Burkholderia cenocepacia BCAM0843, Lipoprotein

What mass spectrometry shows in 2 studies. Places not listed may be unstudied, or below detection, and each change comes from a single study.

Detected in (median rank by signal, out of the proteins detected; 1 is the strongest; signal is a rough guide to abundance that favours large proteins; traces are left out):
* cultured cells [rank 220 of 2200 (2 studies, 160 to 290)]

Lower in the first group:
* pglL deletion vs wild type, in Burkholderia cenocepacia K56-2 whole cells grown in LB: 1.7x (n=5)
* OGC deletion vs wild type, in Burkholderia cenocepacia K56-2 whole cells grown in LB: 1.6x (n=5)
* pglL and OGC double deletion vs wild type, in Burkholderia cenocepacia K56-2 whole cells grown in LB: 1.6x (n=5)